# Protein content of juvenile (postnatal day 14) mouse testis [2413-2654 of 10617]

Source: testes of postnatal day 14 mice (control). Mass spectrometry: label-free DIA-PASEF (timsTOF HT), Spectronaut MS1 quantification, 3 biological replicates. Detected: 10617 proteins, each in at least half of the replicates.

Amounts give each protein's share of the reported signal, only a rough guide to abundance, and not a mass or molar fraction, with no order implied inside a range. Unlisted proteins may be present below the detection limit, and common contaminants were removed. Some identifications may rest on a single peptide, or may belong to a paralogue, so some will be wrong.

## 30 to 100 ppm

• Aarsd1
• Abhd12
• Abhd16a
• Abi1
• Acot13
• Acy3
• Afg3l1
• Afmid
• Ago2
• Aifm1
• Aldh18a1
• Angel2
• Apeh
• Arhgap22
• Arl8b
• Arvcf
• As3mt
• Ascc3
• Atad5
• Atg3
• Atp6v0d1
• Atp6v1d
• Bag4
• Baz1b
• Bbs1
• Bcas2
• Bgn
• Bin1
• Brat1
• Brd4
• Brox
• Bud31
• Ca2
• Capns1
• Cbx5
• Ccdc6
• Ccdc92
• Ccdc93
• Cdc73
• Cecr2
• Cenpo
• Cep350
• Cfd
• Chordc1
• Cluh
• Cmtr1
• Cnot3
• Cog7
• Col18a1
• Commd10
• Cops2
• Cpsf3
• Cwc27
• Cwf19l1
• Cygb
• Cyp27a1
• Dennd1a
• Dguok
• Dhx29
• Dnm1l
• Dync1li1
• Eea1
• Elp3
• Emilin3
• Ep400
• Eral1
• Fbxo7
• Fhl2
• Fip1l1
• Fmod
• Fnip1
• Fxr2
• Gak
• Gale
• Gatd1
• Gclm
• Ggps1
• Ggt5
• Golga4
• Gopc
• Gorasp2
• Gpaa1
• Grb2
• Gtpbp1
• Hbs1l
• Hcfc1
• Helb
• Hint2
• Hps6
• Hsd17b11
• Ift172
• Igf2r
• Igkv4-55
• Ipo7
• Isca2
• Itga9
• Itgb1
• Itih3
• Jarid2
• Jpt2
• Kank2
• Kat7
• Kif2c
• Kif4
• Klhl9
• Klkb1
• Lemd2
• Lgmn
• Lipi
• Lrrc49
• Ly6k
• Lypla2
• Lyrm4
• Map7
• Mark4
• Mcam
• Mcat
• Mcts1
• Mecr
• Med12
• Med13
• Micu2
• Mmut
• Mob4
• Mov10
• Mrpl39
• Mta2
• Mtco2
• Mtmr9
• Mvp
• Myo6
• Naga
• Naxd
• Ncoa1
• Ncoa2
• Ncoa5
• Ncor2
• Ndufa8
• Ndufaf2
• Necap2
• Nectin2
• Nfkb1
• Nipbl
• Nrdc
• Nsdhl
• Nsmaf
• Nt5e
• Nudt9
• Nup88
• Ogfr
• Os9
• Oxnad1
• P84751 (Ig heavy chain Mem5)
• Pacs1
• Pak1ip1
• Pcca
• Pccb
• Pipox
• Plcd1
• Pls1
• Pmm2
• Pnp
• Podn
• Pofut2
• Polb
• Polr2e
• Pop1
• Ppm1b
• Ppp1r14a
• Prc1
• Prpf3
• Prpf31
• Prpf4
• Pvr
• Pygl
• Q3TQI7 (Splicing factor C9orf78 homolog)
• Qtrt2
• Rab35
• Rabl6
• Rad17
• Rars2
• Rbms2
• Rbp4
• Rhoa
• Rimoc1
• Rnf31
• Rpl10
• Rpl35
• Rptor
• Rrp1b
• Rsph1
• Rufy1
• Rwdd1
• Sbds
• Sec24c
• Serpina3n
• Sh3kbp1
• Slain2
• Smc4
• Sntb2
• Snx4
• Spag7
• Spcs2
• Srm
• Srrm1
• St3gal5
• Stard10
• Stxbp2
• Swi5
• Taf11
• Tcp11l2
• Tdrp
• Tex12
• Tfam
• Thnsl2
• Timm13
• Tjp1
• Tmem109
• Tmem129
• Tnip1
• Tns2
• Tom1l2
• Tpx2
• Trappc5
• Trappc6b
• Tsr2
• Ube2e3
• Uso1
• Usp19
• Usp39
• Vamp3
• Vps33a
• Vps45
• Vps54
• Wdr12
• Wdr6
• Wnk1
• Xrn2
• Ythdf1
• Zc3h11a
• Zfyve26
• Znf451